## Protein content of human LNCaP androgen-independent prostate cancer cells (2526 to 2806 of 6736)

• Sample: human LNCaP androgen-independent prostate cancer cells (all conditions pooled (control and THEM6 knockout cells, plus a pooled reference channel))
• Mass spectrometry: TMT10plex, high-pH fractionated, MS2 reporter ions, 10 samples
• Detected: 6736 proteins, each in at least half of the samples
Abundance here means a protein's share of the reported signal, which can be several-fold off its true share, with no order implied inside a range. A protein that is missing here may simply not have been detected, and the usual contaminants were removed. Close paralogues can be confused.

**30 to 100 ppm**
• ACSF3, Malonate--CoA ligase ACSF3, mitochondrial
• ACTR10, Actin-related protein 10
• AKT1, RAC-alpha serine/threonine-protein kinase
• AMACR, Alpha-methylacyl-CoA racemase
• ANKZF1, tRNA endonuclease ANKZF1
• AP1S1, AP-1 complex subunit sigma-1A
• ARB2A, Cotranscriptional regulator ARB2A
• ARF6, ADP-ribosylation factor 6
• ARFIP2, Arfaptin-2
• ARHGAP5, Rho GTPase-activating protein 5
• ARL2, ADP-ribosylation factor-like protein 2
• ARL8B, ADP-ribosylation factor-like protein 8B
• ARMC6, Armadillo repeat-containing protein 6
• ARMC8, Armadillo repeat-containing protein 8
• ARPC3, Actin-related protein 2/3 complex subunit 3
• ASAH1, Acid ceramidase
• ATL2, Atlastin-2
• ATP6V0A1, V-type proton ATPase 116 kDa subunit a 1
• BRD8, Bromodomain-containing protein 8
• BRF1, Transcription factor IIIB 90 kDa subunit
• BTF3L4, Transcription factor BTF3 homolog 4
• C11orf54, Ester hydrolase C11orf54
• CASC3, Protein CASC3
• CASZ1, Zinc finger protein castor homolog 1
• CCDC88C, Protein Daple
• CCZ1/CCZ1B, Vacuolar fusion protein CCZ1 homolog
• CD2BP2, CD2 antigen cytoplasmic tail-binding protein 2
• CD47, Leukocyte surface antigen CD47
• CDC40, Pre-mRNA-processing factor 17
• CDCP1, CUB domain-containing protein 1
• CDK2, Cyclin-dependent kinase 2
• CDK5, Cyclin-dependent kinase 5
• CDK7, Cyclin-dependent kinase 7
• CDKN2AIP, CDKN2A-interacting protein
• CENPS, Centromere protein S
• CEP170B, Centrosomal protein of 170 kDa protein B
• CEP97, Centrosomal protein of 97 kDa
• CFAP298, Cilia- and flagella-associated protein 298
• CHAF1B, Chromatin assembly factor 1 subunit B
• CHMP1A, Charged multivesicular body protein 1a
• CLCN3, H(+)/Cl(-) exchange transporter 3
• CNOT9, CCR4-NOT transcription complex subunit 9
• COA7, Cytochrome c oxidase assembly factor 7
• COG3, Conserved oligomeric Golgi complex subunit 3
• COG6, Conserved oligomeric Golgi complex subunit 6
• COPZ1, Coatomer subunit zeta-1
• CRKL, Crk-like protein
• CRYZL1, Quinone oxidoreductase-like protein 1
• CTBP1, C-terminal-binding protein 1
• CTSB, Cathepsin B
• CTSH, Pro-cathepsin H
• CWF19L1, CWF19-like protein 1
• DAD1, Dolichyl-diphosphooligosaccharide--protein glycosyltransferase subunit DAD1
• DCPS, m7GpppX diphosphatase
• DCUN1D1, DCN1-like protein 1
• DCUN1D5, DCN1-like protein 5
• DDA1, DET1- and DDB1-associated protein 1
• DDAH2, Putative hydrolase DDAH2
• DDX50, ATP-dependent RNA helicase DDX50
• DDX52, Probable ATP-dependent RNA helicase DDX52
• DECR2, Peroxisomal 2,4-dienoyl-CoA reductase [(3E)-enoyl-CoA-producing]
• DENND4C, DENN domain-containing protein 4C
• DHX36, ATP-dependent DNA/RNA helicase DHX36
• DHX37, Probable ATP-dependent RNA helicase DHX37
• DLGAP5, Disks large-associated protein 5
• DNAJA3, DnaJ homolog subfamily A member 3, mitochondrial
• DNAJB12, DnaJ homolog subfamily B member 12
• DNPEP, Aspartyl aminopeptidase
• DNPH1, 5-hydroxymethyl-dUMP N-hydrolase
• DPH5, Diphthine methyl ester synthase
• DPY30, Protein dpy-30 homolog
• DSTN, Destrin
• EFL1, Elongation factor-like GTPase 1
• EIF2B3, Translation initiation factor eIF2B subunit gamma
• EMG1, Ribosomal RNA small subunit methyltransferase NEP1
• EMSY, BRCA2-interacting transcriptional repressor EMSY
• ERI3, ERI1 exoribonuclease 3
• ESYT2, Extended synaptotagmin-2
• EXOSC1, Exosome complex component CSL4
• FAM91A1, Protein FAM91A1
• FAM98B, Protein FAM98B
• FAR1, Fatty acyl-CoA reductase 1
• FKBP2, Peptidyl-prolyl cis-trans isomerase FKBP2
• FOXRED1, FAD-dependent oxidoreductase domain-containing protein 1
• FXN, Frataxin, mitochondrial
• GAPVD1, GTPase-activating protein and VPS9 domain-containing protein 1
• GAR1, H/ACA ribonucleoprotein complex subunit 1
• GCDH, Glutaryl-CoA dehydrogenase, mitochondrial
• GEMIN4, Gem-associated protein 4
• GEMIN5, Gem-associated protein 5
• GET3, ATPase GET3
• GET4, Golgi to ER traffic protein 4 homolog
• GMPPA, Mannose-1-phosphate guanylyltransferase regulatory subunit alpha
• GNAI3, Guanine nucleotide-binding protein G(i) subunit alpha-3
• GOLGA2, Golgin subfamily A member 2
• GOLPH3L, Golgi phosphoprotein 3-like
• GPAA1, GPI-anchor transamidase component GPAA1
• GPR107, Protein GPR107
• GPX1, Glutathione peroxidase 1
• GSTK1, Glutathione S-transferase kappa 1
• GTF2E1, General transcription factor IIE subunit 1
• GTF2F1, General transcription factor IIF subunit 1
• GTF3C3, General transcription factor 3C polypeptide 3
• GTPBP1, GTP-binding protein 1
• GUF1, Translation factor GUF1, mitochondrial
• GULP1, PTB domain-containing engulfment adapter protein 1
• H6PD, GDH/6PGL endoplasmic bifunctional protein
• HID1, Protein HID1
• HMGA1, High mobility group protein HMG-I/HMG-Y
• HPCAL1/HPCA, Hippocalcin-like protein 1
• HSF1, Heat shock factor protein 1
• IMP3, U3 small nucleolar ribonucleoprotein protein IMP3
• INTS13, Integrator complex subunit 13
• INTS3, Integrator complex subunit 3
• ISCU, Iron-sulfur cluster assembly enzyme ISCU
• ITPK1, Inositol-tetrakisphosphate 1-kinase
• KAT7, Histone acetyltransferase KAT7
• KDM2A, Lysine-specific demethylase 2A
• KDM6A, Lysine-specific demethylase 6A
• KIAA1143, Uncharacterized protein KIAA1143
• KIF1A, Kinesin-like protein KIF1A
• KIF21A, Kinesin-like protein KIF21A
• KIF22, Kinesin-like protein KIF22
• KIF3B, Kinesin-like protein KIF3B
• KLC2, Kinesin light chain 2
• KMT2A, Histone-lysine N-methyltransferase 2A
• LAMB2, Laminin subunit beta-2
• LENG9, Leukocyte receptor cluster member 9
• LPCAT3, Lysophospholipid acyltransferase 5
• LPIN1, Phosphatidate phosphatase LPIN1
• LSM14B, Protein LSM14 homolog B
• MANBA, Beta-mannosidase
• MAPRE3, Microtubule-associated protein RP/EB family member 3
• MARK3, MAP/microtubule affinity-regulating kinase 3
• MBD3, Methyl-CpG-binding domain protein 3
• MECP2, Methyl-CpG-binding protein 2
• MED17, Mediator of RNA polymerase II transcription subunit 17
• MED22, Mediator of RNA polymerase II transcription subunit 22
• METAP1, Methionine aminopeptidase 1
• MFN1, Mitofusin-1
• MGST1, Microsomal glutathione S-transferase 1
• MICAL1, [F-actin]-monooxygenase MICAL1
• MLF2, Myeloid leukemia factor 2
• MMAA, Methylmalonic aciduria type A protein, mitochondrial
• MMAB, Corrinoid adenosyltransferase MMAB
• MOCS3, Adenylyltransferase and sulfurtransferase MOCS3
• MORF4L1, Mortality factor 4-like protein 1
• MORF4L2, Mortality factor 4-like protein 2
• MPG, DNA-3-methyladenine glycosylase
• MRM3, rRNA methyltransferase 3, mitochondrial
• MRPL16, Large ribosomal subunit protein uL16m
• MRPL57, Large ribosomal subunit protein mL63
• MRPS23, Small ribosomal subunit protein mS23
• MSN, Moesin
• MYLK, Myosin light chain kinase, smooth muscle
• NCK1, SH2/SH3 adapter protein NCK1
• NDUFA2, NADH dehydrogenase [ubiquinone] 1 alpha subcomplex subunit 2
• NDUFA9, NADH dehydrogenase [ubiquinone] 1 alpha subcomplex subunit 9, mitochondrial
• NDUFB10, NADH dehydrogenase [ubiquinone] 1 beta subcomplex subunit 10
• NDUFS8, NADH dehydrogenase [ubiquinone] iron-sulfur protein 8, mitochondrial
• NHLRC2, NHL repeat-containing protein 2
• NHP2, H/ACA ribonucleoprotein complex subunit 2
• NTPCR, Cancer-related nucleoside-triphosphatase
• NUDT1, Oxidized purine nucleoside triphosphate hydrolase
• NUDT16, U8 snoRNA-decapping enzyme
• NUDT8, Mitochondrial coenzyme A diphosphatase NUDT8
• OCLN, Occludin
• OCRL, Inositol polyphosphate 5-phosphatase OCRL
• ORC2, Origin recognition complex subunit 2
• OXSM, 3-oxoacyl-[acyl-carrier-protein] synthase, mitochondrial
• P3H1, Prolyl 3-hydroxylase 1
• PARP4, Protein mono-ADP-ribosyltransferase PARP4
• PCMT1, Protein-L-isoaspartate(D-aspartate) O-methyltransferase
• PDE12, 2',5'-phosphodiesterase 12
• PDK3, [Pyruvate dehydrogenase (acetyl-transferring)] kinase isozyme 3, mitochondrial
• PEA15, Astrocytic phosphoprotein PEA-15
• PGM2L1, Glucose 1,6-bisphosphate synthase
• PGP, Glycerol-3-phosphate phosphatase
• PHF2, Lysine-specific demethylase PHF2
• PIGT, GPI-anchor transamidase component PIGT
• PIK3C2A, Phosphatidylinositol 4-phosphate 3-kinase C2 domain-containing subunit alpha
• PITPNB, Phosphatidylinositol transfer protein beta isoform
• PLOD3, Multifunctional procollagen lysine hydroxylase and glycosyltransferase LH3
• PMS2, Mismatch repair endonuclease PMS2
• PNKP, Bifunctional polynucleotide phosphatase/kinase
• POLD3, DNA polymerase delta subunit 3
• PPFIBP1, Liprin-beta-1
• PPIL2, RING-type E3 ubiquitin-protein ligase PPIL2
• PPM1B, Protein phosphatase 1B
• PPP2R5A, Serine/threonine-protein phosphatase 2A 56 kDa regulatory subunit alpha isoform
• PPP2R5D, Serine/threonine-protein phosphatase 2A 56 kDa regulatory subunit delta isoform
• PPP6R3, Serine/threonine-protein phosphatase 6 regulatory subunit 3
• PPWD1, Peptidylprolyl isomerase domain and WD repeat-containing protein 1
• PQBP1, Polyglutamine-binding protein 1
• PREPL, Prolyl endopeptidase-like
• PTPN6, Tyrosine-protein phosphatase non-receptor type 6
• PUS7, Pseudouridylate synthase 7 homolog
• PYCR2, Pyrroline-5-carboxylate reductase 2
• QSOX2, Sulfhydryl oxidase 2
• RAB2A, Ras-related protein Rab-2A
• RAB3A, Ras-related protein Rab-3A
• RAB3GAP1, Rab3 GTPase-activating protein catalytic subunit
• RABEP1, Rab GTPase-binding effector protein 1
• RAC1/RAC2, Ras-related C3 botulinum toxin substrate 1
• RANBP3, Ran-binding protein 3
• RBM19, Probable RNA-binding protein 19
• RBM47, RNA-binding protein 47
• RDH14, Retinol dehydrogenase 14
• REEP4, Receptor expression-enhancing protein 4
• REXO4, RNA exonuclease 4
• RHOG, Rho-related GTP-binding protein RhoG
• RPIA, Ribose-5-phosphate isomerase
• RRP8, Ribosomal RNA-processing protein 8
• RTN3, Reticulon-3
• RTN4, Reticulon-4
• SACS, Sacsin
• SDE2, Splicing regulator SDE2
• SEC23B, Protein transport protein Sec23B
• SEPTIN3, Neuronal-specific septin-3
• SLC7A1, High affinity cationic amino acid transporter 1
• SLMAP, Sarcolemmal membrane-associated protein
• SMIM20, Small integral membrane protein 20
• SNUPN, Snurportin-1
• SPINT1, Kunitz-type protease inhibitor 1
• SPTY2D1, Protein SPT2 homolog
• SREBF1, Sterol regulatory element-binding protein 1
• SRGAP2, SLIT-ROBO Rho GTPase-activating protein 2
• SRP19, Signal recognition particle 19 kDa protein
• SSR4, Translocon-associated protein subunit delta
• STX4, Syntaxin-4
• STX7, Syntaxin-7
• STXBP1, Syntaxin-binding protein 1
• SUPV3L1, ATP-dependent RNA helicase SUPV3L1, mitochondrial
• TADA3, Transcriptional adapter 3
• TBRG4, FAST kinase domain-containing protein 4
• TBX3, T-box transcription factor TBX3
• TDRKH, Tudor and KH domain-containing protein
• TEX30, Testis-expressed protein 30
• TFB1M, Dimethyladenosine transferase 1, mitochondrial
• THTPA, Thiamine-triphosphatase
• TIAL1, Nucleolysin TIAR
• TIMM13, Mitochondrial import inner membrane translocase subunit Tim13
• TIMM9, Mitochondrial import inner membrane translocase subunit Tim9
• TM9SF4, Transmembrane 9 superfamily member 4
• TMEM9, Proton-transporting V-type ATPase complex assembly regulator TMEM9
• TOLLIP, Toll-interacting protein
• TOM1, Target of Myb1 membrane trafficking protein
• TOMM40, Mitochondrial import receptor subunit TOM40 homolog
• TONSL, Tonsoku-like protein
• TP53RK, EKC/KEOPS complex subunit TP53RK
• TPP1, Tripeptidyl-peptidase 1
• TRIP4, Activating signal cointegrator 1
• TRPM4, Transient receptor potential cation channel subfamily M member 4
• TTC9C, Tetratricopeptide repeat protein 9C
• TTN, Titin
• TUBG1/TUBG2, Tubulin gamma-1 chain
• UBE2C, Ubiquitin-conjugating enzyme E2 C
• UBE2E2, Ubiquitin-conjugating enzyme E2 E2
• UBE2R2, Ubiquitin-conjugating enzyme E2 R2
• UCKL1, Uridine-cytidine kinase-like 1
• UPF3B, Regulator of nonsense transcripts 3B
• USE1, Vesicle transport protein USE1
• USP34, Ubiquitin carboxyl-terminal hydrolase 34
• VAMP7, Vesicle-associated membrane protein 7
• VAMP8, Vesicle-associated membrane protein 8
• VIRMA, Protein virilizer homolog
• VPS11, Vacuolar protein sorting-associated protein 11 homolog
• VPS26B, Vacuolar protein sorting-associated protein 26B
• VTI1B, Vesicle transport through interaction with t-SNAREs homolog 1B
• WDR5, WD repeat-containing protein 5
• WTAP, Pre-mRNA-splicing regulator WTAP
• XYLB, Xylulose kinase
• YES1, Tyrosine-protein kinase Yes
• ZBTB11, Zinc finger and BTB domain-containing protein 11
• ZC3H4, Zinc finger CCCH domain-containing protein 4
• ZFP62, Zinc finger protein 62 homolog
• ZMPSTE24, CAAX prenyl protease 1 homolog
• ZMYND8, MYND-type zinc finger-containing chromatin reader ZMYND8
• ZNF148, Zinc finger protein 148
• ZNF207, BUB3-interacting and GLEBS motif-containing protein ZNF207
• ZNHIT2, Zinc finger HIT domain-containing protein 2